# PSMD4 26S proteasome non-ATPase regulatory subunit 4, Equus caballus

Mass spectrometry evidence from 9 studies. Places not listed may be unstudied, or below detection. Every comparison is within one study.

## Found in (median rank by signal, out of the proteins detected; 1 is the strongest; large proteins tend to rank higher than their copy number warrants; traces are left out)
myofibroblasts; rank 590 of 3200 (1 study)
superficial digital flexor tendon; rank 800 of 4600 (1 study)
common digital extensor tendon; rank 810 of 3800 (1 study)
right ventricle; rank 920 of 4600 (1 study)
right atrium; rank 970 of 3900 (2 studies, 930 to 1000)
articular cartilage; rank 850 of 3000 (1 study)
left ventricle; rank 960 of 3600 (2 studies, 950 to 970)
deep digital flexor tendon; rank 1000 of 3900 (1 study)
left atrium; rank 900 of 3100 (3 studies, 510 to 970)
synovial fluid; rank 440 of 670 (1 study)
dental pulp; rank 550 of 880 (1 study)
endometrium; rank 1400 of 2000 (1 study)